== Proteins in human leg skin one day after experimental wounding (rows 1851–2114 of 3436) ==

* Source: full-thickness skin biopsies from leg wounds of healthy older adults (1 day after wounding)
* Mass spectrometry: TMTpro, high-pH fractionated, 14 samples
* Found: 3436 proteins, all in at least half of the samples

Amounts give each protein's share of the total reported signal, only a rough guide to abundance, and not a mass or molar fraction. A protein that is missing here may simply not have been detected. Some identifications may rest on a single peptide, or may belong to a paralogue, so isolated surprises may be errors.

1851. GNB1 [P62873] | 65 ppm
1852. IGHV1-69 [P01742] | 65 ppm
1853. NECTIN1 [Q15223] | 65 ppm
1854. OSBP [P22059] | 65 ppm
1855. DNAJC9 [Q8WXX5] | 64 ppm
1856. DNAJB11 [Q9UBS4] | 64 ppm
1857. MRPL53 [Q96EL3] | 64 ppm
1858. RPL22 [P35268] | 64 ppm
1859. MARS1 [P56192] | 64 ppm
1860. LIMCH1 [Q9UPQ0] | 64 ppm
1861. RAB23 [Q9ULC3] | 64 ppm
1862. DIABLO [Q9NR28] | 64 ppm
1863. TXLNB [Q8N3L3] | 64 ppm
1864. SEC24C [P53992] | 64 ppm
1865. DCLK1 [O15075] | 64 ppm
1866. RBBP7 [Q16576] | 64 ppm
1867. EGFR [P00533] | 64 ppm
1868. SMARCE1 [Q969G3] | 64 ppm
1869. COL7A1 [Q02388] | 64 ppm
1870. SUPT16H [Q9Y5B9] | 64 ppm
1871. CUL4A [Q13619] | 63 ppm
1872. PHF5A [Q7RTV0] | 63 ppm
1873. MFGE8 [Q08431] | 63 ppm
1874. ERC1 [Q8IUD2] | 63 ppm
1875. ETF1 [P62495] | 63 ppm
1876. CUL3 [Q13618] | 63 ppm
1877. RTN3 [O95197] | 63 ppm
1878. PPBP [P02775] | 63 ppm
1879. NAA10 [P41227] | 63 ppm
1880. PIP4K2C [Q8TBX8] | 63 ppm
1881. TFAM [Q00059] | 63 ppm
1882. SF3A3 [Q12874] | 63 ppm
1883. SLC3A2 [P08195] | 63 ppm
1884. ZNF207 [O43670] | 62 ppm
1885. RRAGB [Q5VZM2] | 62 ppm
1886. ANG [P03950] | 62 ppm
1887. TIMM8B [Q9Y5J9] | 62 ppm
1888. COX7A2 [P14406] | 62 ppm
1889. COX6C [P09669] | 62 ppm
1890. API5 [Q9BZZ5] | 62 ppm
1891. LNPK [Q9C0E8] | 62 ppm
1892. SACM1L [Q9NTJ5] | 62 ppm
1893. LRRFIP2 [Q9Y608] | 61 ppm
1894. PFDN4 [Q9NQP4] | 61 ppm
1895. NUP214 [P35658] | 61 ppm
1896. SELENOH [Q8IZQ5] | 61 ppm
1897. NAE1 [Q13564] | 61 ppm
1898. TSC22D1 [Q15714] | 61 ppm
1899. GOLGB1 [Q14789] | 61 ppm
1900. NFIC [P08651] | 61 ppm
1901. STUB1 [Q9UNE7] | 61 ppm
1902. INF2 [Q27J81] | 61 ppm
1903. DPYD [Q12882] | 61 ppm
1904. HDGFL2 [Q7Z4V5] | 61 ppm
1905. FHL3 [Q13643] | 60 ppm
1906. LDB3 [O75112] | 60 ppm
1907. SLURP2 [P0DP57] | 60 ppm
1908. SNRPA1 [P09661] | 60 ppm
1909. ALDH4A1 [P30038] | 60 ppm
1910. SRRM2 [Q9UQ35] | 60 ppm
1911. SCAMP2 [O15127] | 60 ppm
1912. AGL [P35573] | 60 ppm
1913. STX4 [Q12846] | 60 ppm
1914. CROCC2 [H7BZ55] | 60 ppm
1915. NFKB1 [P19838] | 60 ppm
1916. ACOT9 [Q9Y305] | 60 ppm
1917. FBP1 [P09467] | 60 ppm
1918. LARP1 [Q6PKG0] | 60 ppm
1919. TP53BP1 [Q12888] | 60 ppm
1920. RNASET2 [O00584] | 60 ppm
1921. SEPTIN5 [Q99719] | 59 ppm
1922. PTGR2 [Q8N8N7] | 59 ppm
1923. SLC25A25 [Q6KCM7] | 59 ppm
1924. RPS6KA3 [P51812] | 59 ppm
1925. HDAC2 [Q92769] | 59 ppm
1926. PLEKHO2 [Q8TD55] | 59 ppm
1927. USP9X [Q93008] | 59 ppm
1928. ARF6 [P62330] | 59 ppm
1929. ABHD10 [Q9NUJ1] | 59 ppm
1930. PLBD1 [Q6P4A8] | 59 ppm
1931. QNG1 [Q5T6V5] | 59 ppm
1932. SMNDC1 [O75940] | 59 ppm
1933. CFHR2 [P36980] | 59 ppm
1934. PPIL3 [Q9H2H8] | 59 ppm
1935. TTC1 [Q99614] | 59 ppm
1936. RPL27A [P46776] | 58 ppm
1937. GIGYF2 [Q6Y7W6] | 58 ppm
1938. SYNE2 [Q8WXH0] | 58 ppm
1939. GFPT1 [Q06210] | 58 ppm
1940. TSG101 [Q99816] | 58 ppm
1941. LHPP [Q9H008] | 58 ppm
1942. ROCK1 [Q13464] | 58 ppm
1943. UACA [Q9BZF9] | 58 ppm
1944. NDUFA10 [O95299] | 58 ppm
1945. CYC1 [P08574] | 58 ppm
1946. RPIA [P49247] | 58 ppm
1947. AHSP [Q9NZD4] | 58 ppm
1948. PMVK [Q15126] | 58 ppm
1949. PLAC9 [Q5JTB6] | 57 ppm
1950. IGFALS [P35858] | 57 ppm
1951. TINAGL1 [Q9GZM7] | 57 ppm
1952. LSM3 [P62310] | 57 ppm
1953. FCN3 [O75636] | 57 ppm
1954. TGOLN2 [O43493] | 57 ppm
1955. PSMF1 [Q92530] | 57 ppm
1956. SPRR2E [P22531] | 57 ppm
1957. IGLV2-11 [P01706] | 57 ppm
1958. AFDN [P55196] | 57 ppm
1959. SYNGR2 [O43760] | 57 ppm
1960. OLFM4 [Q6UX06] | 57 ppm
1961. SDF4 [Q9BRK5] | 57 ppm
1962. MFAP2 [P55001] | 57 ppm
1963. PRNP [P04156] | 56 ppm
1964. FOLR2 [P14207] | 56 ppm
1965. CARMIL1 [Q5VZK9] | 56 ppm
1966. GALK1 [P51570] | 56 ppm
1967. TMED2 [Q15363] | 56 ppm
1968. SLC35A4 [L0R6Q1] | 56 ppm
1969. COPS7A [Q9UBW8] | 56 ppm
1970. DKC1 [O60832] | 56 ppm
1971. EIF3J [O75822] | 56 ppm
1972. PDIA5 [Q14554] | 56 ppm
1973. KRAS [P01116] | 56 ppm
1974. EXOC8 [Q8IYI6] | 56 ppm
1975. SYAP1 [Q96A49] | 56 ppm
1976. HMBS [P08397] | 56 ppm
1977. NIPSNAP2 [O75323] | 55 ppm
1978. PLVAP [Q9BX97] | 55 ppm
1979. CDC42BPB [Q9Y5S2] | 55 ppm
1980. FAHD1 [Q6P587] | 55 ppm
1981. TRIP6 [Q15654] | 55 ppm
1982. UBE2V1 [Q13404] | 55 ppm
1983. NHP2 [Q9NX24] | 55 ppm
1984. RETN [Q9HD89] | 55 ppm
1985. SGTA [O43765] | 55 ppm
1986. FLII [Q13045] | 55 ppm
1987. OGFR [Q9NZT2] | 55 ppm
1988. HLA-C [P10321] | 55 ppm
1989. PLEK [P08567] | 55 ppm
1990. DLG1 [Q12959] | 55 ppm
1991. RBM12 [Q9NTZ6] | 54 ppm
1992. PPP1R9B [Q96SB3] | 54 ppm
1993. ZBED1 [O96006] | 54 ppm
1994. NIF3L1 [Q9GZT8] | 54 ppm
1995. MIEN1 [Q9BRT3] | 54 ppm
1996. NDUFV1 [P49821] | 54 ppm
1997. IGLC7 [A0M8Q6] | 54 ppm
1998. PIR [O00625] | 54 ppm
1999. BOLA2 [Q9H3K6] | 54 ppm
2000. ARHGEF1 [Q92888] | 54 ppm
2001. AP2S1 [P53680] | 54 ppm
2002. SLC2A1 [P11166] | 54 ppm
2003. JPT2 [Q9H910] | 54 ppm
2004. ATP6V1C1 [P21283] | 54 ppm
2005. ACAA1 [P09110] | 54 ppm
2006. EIF4G2 [P78344] | 54 ppm
2007. CTBS [Q01459] | 54 ppm
2008. GNAI3 [P08754] | 54 ppm
2009. GRIP2 [Q9C0E4] | 53 ppm
2010. APOL2 [Q9BQE5] | 53 ppm
2011. TSTD1 [Q8NFU3] | 53 ppm
2012. CDK5RAP3 [Q96JB5] | 53 ppm
2013. HS1BP3 [Q53T59] | 53 ppm
2014. SERPINB12 [Q96P63] | 53 ppm
2015. PABPN1 [Q86U42] | 53 ppm
2016. NSUN2 [Q08J23] | 53 ppm
2017. MPP1 [Q00013] | 53 ppm
2018. AIP [O00170] | 53 ppm
2019. GCN1 [Q92616] | 53 ppm
2020. ACAD9 [Q9H845] | 53 ppm
2021. ACSL3 [O95573] | 53 ppm
2022. DDX6 [P26196] | 53 ppm
2023. CYB5B [O43169] | 53 ppm
2024. STAU1 [O95793] | 53 ppm
2025. CD46 [P15529] | 53 ppm
2026. SKIC8 [Q9GZS3] | 53 ppm
2027. PLD3 [Q8IV08] | 53 ppm
2028. AGO2 [Q9UKV8] | 52 ppm
2029. PRMT5 [O14744] | 52 ppm
2030. COX7C [P15954] | 52 ppm
2031. TOMM70 [O94826] | 52 ppm
2032. LSM7 [Q9UK45] | 52 ppm
2033. MPRIP [Q6WCQ1] | 52 ppm
2034. SMU1 [Q2TAY7] | 52 ppm
2035. TGM2 [P21980] | 52 ppm
2036. PTGDS [P41222] | 52 ppm
2037. CD63 [P08962] | 52 ppm
2038. FKBP1A [P62942] | 52 ppm
2039. COASY [Q13057] | 52 ppm
2040. PPM1G [O15355] | 52 ppm
2041. KPNA4 [O00629] | 51 ppm
2042. PPIH [O43447] | 51 ppm
2043. IKBKG [Q9Y6K9] | 51 ppm
2044. SHMT1 [P34896] | 51 ppm
2045. H2AC21 [Q8IUE6] | 51 ppm
2046. GCLC [P48506] | 51 ppm
2047. MTA2 [O94776] | 51 ppm
2048. PRKACB [P22694] | 51 ppm
2049. QPCT [Q16769] | 51 ppm
2050. CSNK1A1 [P48729] | 51 ppm
2051. RETSAT [Q6NUM9] | 51 ppm
2052. TAX1BP3 [O14907] | 51 ppm
2053. PRTN3 [P24158] | 51 ppm
2054. AHSA1 [O95433] | 51 ppm
2055. SRSF10 [O75494] | 50 ppm
2056. MAP2K2 [P36507] | 50 ppm
2057. EPS15 [P42566] | 50 ppm
2058. C1QA [P02745] | 50 ppm
2059. PRKRA [O75569] | 50 ppm
2060. CTSL [P07711] | 50 ppm
2061. AKR1B10 [O60218] | 50 ppm
2062. BPNT1 [O95861] | 50 ppm
2063. COMMD6 [Q7Z4G1] | 50 ppm
2064. FAM180B [Q6P0A1] | 50 ppm
2065. CHI3L1 [P36222] | 50 ppm
2066. OCIAD1 [Q9NX40] | 50 ppm
2067. APOL1 [O14791] | 49 ppm
2068. PPP1R12C [Q9BZL4] | 49 ppm
2069. SRRM1 [Q8IYB3] | 49 ppm
2070. AP1G1 [O43747] | 49 ppm
2071. PLXNB2 [O15031] | 49 ppm
2072. STING1 [Q86WV6] | 49 ppm
2073. NOP58 [Q9Y2X3] | 49 ppm
2074. DAP [P51397] | 49 ppm
2075. RPE [Q96AT9] | 49 ppm
2076. UBXN4 [Q92575] | 49 ppm
2077. PMEL [P40967] | 49 ppm
2078. BLTP3A [Q6BDS2] | 49 ppm
2079. CHP1 [Q99653] | 49 ppm
2080. PRKAA1 [Q13131] | 49 ppm
2081. CLIC2 [O15247] | 49 ppm
2082. ETHE1 [O95571] | 49 ppm
2083. CRABP1 [P29762] | 49 ppm
2084. MYO1B [O43795] | 48 ppm
2085. TUBA1C [Q9BQE3] | 48 ppm
2086. CA3 [P07451] | 48 ppm
2087. LXN [Q9BS40] | 48 ppm
2088. NPEPL1 [Q8NDH3] | 48 ppm
2089. WDFY1 [Q8IWB7] | 48 ppm
2090. PFAS [O15067] | 48 ppm
2091. RPS15 [P62841] | 48 ppm
2092. ABCF1 [Q8NE71] | 48 ppm
2093. PRRC2C [Q9Y520] | 48 ppm
2094. MMRN1 [Q13201] | 48 ppm
2095. HSPH1 [Q92598] | 48 ppm
2096. F11R [Q9Y624] | 48 ppm
2097. LSM4 [Q9Y4Z0] | 48 ppm
2098. BZW2 [Q9Y6E2] | 48 ppm
2099. HK3 [P52790] | 48 ppm
2100. GOLGA4 [Q13439] | 47 ppm
2101. DYNLRB1 [Q9NP97] | 47 ppm
2102. PPFIA2 [O75334] | 47 ppm
2103. MRI1 [Q9BV20] | 47 ppm
2104. SRM [P19623] | 47 ppm
2105. RCC1 [P18754] | 47 ppm
2106. RUFY2 [Q8WXA3] | 47 ppm
2107. MARCKSL1 [P49006] | 47 ppm
2108. TIMM13 [Q9Y5L4] | 47 ppm
2109. GNG2 [P59768] | 47 ppm
2110. EXOC4 [Q96A65] | 47 ppm
2111. TMSB15B [P0CG35] | 47 ppm
2112. PURB [Q96QR8] | 47 ppm
2113. DCTN3 [O75935] | 47 ppm
2114. AP1M1 [Q9BXS5] | 47 ppm